DG 18:1_24:5

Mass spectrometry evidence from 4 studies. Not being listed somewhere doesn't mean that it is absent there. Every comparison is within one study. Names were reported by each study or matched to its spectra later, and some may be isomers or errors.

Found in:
* liver (Mus musculus)  3 studies
* blood plasma (Mus musculus)  1 study
* liver tumor (Mus musculus)  1 study
* brain (Mus musculus)  1 study

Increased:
* liver of 8-10 week old male C57BL/6J mice; Fads2 knockout vs wild type: 5.2-fold (n=3)